# Homo sapiens C16orf86 Uncharacterized protein C16orf86 [Q6ZW13]

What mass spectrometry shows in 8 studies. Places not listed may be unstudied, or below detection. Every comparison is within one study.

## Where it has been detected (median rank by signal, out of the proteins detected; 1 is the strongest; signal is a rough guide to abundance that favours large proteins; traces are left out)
* mobilized peripheral blood CD34+ cells | rank 5800 of 8300 (1 study)

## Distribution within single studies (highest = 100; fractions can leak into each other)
* MHH-CALL-2 cells 100, Kasumi-9 cells 76, NALM-16 cells 65, Kasumi-10 cells 63, down to MOLT-3 cells 8

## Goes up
* human HEK293T cells | chronic heat stress 39 °C for 1 day vs 37 °C, Hsp90β knockout | 1.8x (n=3)
* human HEK293T cells | chronic heat stress 39 °C for 4 days vs 37 °C, Hsp90β knockout | 2.2x (n=3)

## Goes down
* primary B cells isolated from human peripheral blood and cultured | EBV infection (2 days) vs uninfected | 2.5x (n=3)
* primary B cells isolated from human peripheral blood and cultured | EBV infection (4 days) vs uninfected | 5.3x (n=3)
* primary B cells isolated from human peripheral blood and cultured | EBV infection (7 days) vs uninfected | 4.4x (n=3)
* primary B cells isolated from human peripheral blood and cultured | EBV infection (14 days) vs uninfected | 4x (n=3)
* primary B cells isolated from human peripheral blood and cultured | EBV infection (28 days) vs uninfected | 4.2x (n=3)
* human HEK293T cells | chronic heat stress 39 °C for 1 day vs 37 °C, wild type | 2.6x (n=3)
* early-stage non-small cell lung cancer tumours | large cell neuroendocrine carcinoma vs adenocarcinoma | 1.4x (n=10)

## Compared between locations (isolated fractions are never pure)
* Homo sapiens | cultured fibroblasts vs cultured keratinocytes | 5.8x lower (n=5)

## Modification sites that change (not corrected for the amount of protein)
* S114 phosphorylation (Q6ZW13): human skin-derived mast cells cultured from skin | SCF (8 min) vs untreated | quantified only in SCF 8 min (n=3)
* S114 phosphorylation (Q6ZW13): human skin-derived mast cells cultured from skin | SCF (30 min) vs untreated | quantified only in SCF 30 min (n=3)
* S114 phosphorylation (Q6ZW13): human skin-derived mast cells cultured from foreskin tissue | SCF (8 min) vs untreated | quantified only in SCF 8 min (n=3)
* S114 phosphorylation (Q6ZW13): human skin-derived mast cells cultured from foreskin tissue | SCF (30 min) vs untreated | quantified only in SCF 30 min (n=3)
* Y316 phosphorylation (Q6ZW13): human cardiac myocytes (HCM) in culture | 10% serum (10 min) vs untreated | 1.8x lower (n=4)